**SPBC26H8.11c Uncharacterized protein C26H8.11c in Schizosaccharomyces pombe**

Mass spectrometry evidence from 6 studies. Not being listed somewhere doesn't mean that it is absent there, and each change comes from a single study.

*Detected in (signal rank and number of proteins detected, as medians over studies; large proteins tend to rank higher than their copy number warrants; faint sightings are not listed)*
* cultured cells — no. 1100 of 1800 (4 studies, 540 to 1500)

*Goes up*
* phosphate-free medium for 4 h vs before starvation — Schizosaccharomyces pombe whole-cell lysates — 1.9-fold
* phosphate-free medium for 8 h vs before starvation — Schizosaccharomyces pombe whole-cell lysates — 2.9-fold
* phosphate-free medium for 12 h vs before starvation — Schizosaccharomyces pombe whole-cell lysates — 3.2-fold
* phosphate-free medium for 24 h vs before starvation — Schizosaccharomyces pombe whole-cell lysates — 3.8-fold
* phosphate starvation for 12 h vs phosphate-replete medium — culture medium of Schizosaccharomyces pombe cells grown in defined synthetic medium for 12 h — 3.6-fold (n=3)